Mesoxalic acid

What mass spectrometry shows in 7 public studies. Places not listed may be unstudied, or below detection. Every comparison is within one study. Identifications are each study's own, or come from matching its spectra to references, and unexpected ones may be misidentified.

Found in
  blood serum (Homo sapiens); 2 studies
  L1 larva (Caenorhabditis elegans); 1 study
  larva (Danio rerio); 1 study
  feces (Homo sapiens); 1 study
  blood plasma (Mus musculus); 1 study
  extensor digitorum longus muscle (Mus musculus); 1 study
  soleus muscle (Mus musculus); 1 study

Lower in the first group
  human feces; Crohn's disease vs healthy controls: 1.7× (n=27)